## Cc2d2a, Coiled-coil and C2 domain-containing protein 2A, Mus musculus

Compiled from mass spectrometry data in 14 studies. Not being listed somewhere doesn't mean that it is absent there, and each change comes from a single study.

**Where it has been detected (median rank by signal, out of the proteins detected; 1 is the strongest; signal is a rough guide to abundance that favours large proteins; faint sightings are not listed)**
retina; no. 1900 of 4400 (3 studies, 800 to 2100)
kidney glomerulus; no. 3300 of 8800 (1 study)
cortical GFP-negative cells; no. 2700 of 4700 (1 study)
embryonic stem cells; no. 3400 of 6100 (2 studies, 3400 to 3500)
brain endothelial cells; no. 4000 of 7200 (1 study)
pancreatic islets; no. 5200 of 8500 (2 studies, 4900 to 5500)
striatum; no. 5800 of 8800 (1 study)
embryonic fibroblasts; no. 5900 of 8800 (1 study)

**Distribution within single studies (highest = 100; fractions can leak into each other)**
dorsal spinal cord 100, dorsal root ganglion 1

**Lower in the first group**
isolated glomeruli of mice | anti-THSD7A IgG vs control IgG, in wild-type mice | 1.7× (n=7)

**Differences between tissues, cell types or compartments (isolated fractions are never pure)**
Mus musculus | dorsal spinal cord vs dorsal root ganglia | 270× higher (n=6)
Mus musculus | outer nuclear layer vs photoreceptor segments, in control mice | 6.3× lower (n=6)